# SERPINE2 (Serpin family E member 2), Sus scrofa

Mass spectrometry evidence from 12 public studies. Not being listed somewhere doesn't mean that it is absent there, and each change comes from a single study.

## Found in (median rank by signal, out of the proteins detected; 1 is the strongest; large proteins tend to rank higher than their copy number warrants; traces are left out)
* granulosa cells — #190 of 3100 (1 study)
* articular cartilage — #87 of 520 (1 study)
* sperm — #270 of 1500 (2 studies, 230 to 320)
* anterior pituitary cells — #640 of 6400 (1 study)
* sperm — #440 of 1700 (1 study)
* oocytes — #760 of 1700 (1 study)
* right atrium — #2100 of 5200 (1 study)
* left atrium — #2900 of 5200 (1 study)
* pituitary gland — #3300 of 6400 (1 study)
* caudate nucleus — #3100 of 5100 (1 study)

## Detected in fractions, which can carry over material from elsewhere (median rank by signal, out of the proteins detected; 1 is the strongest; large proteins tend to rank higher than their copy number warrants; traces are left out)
* seminal plasma, extracellular vesicles — #110 of 1200 (1 study)

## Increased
* 360 days vs 60 days of age, in backfat of Ningxiang barrow pigs: 1.4-fold (n=3)

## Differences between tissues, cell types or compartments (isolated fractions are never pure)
* right atrium vs right ventricle, in heart tissue biopsies of pigs: 7-fold higher (n=3)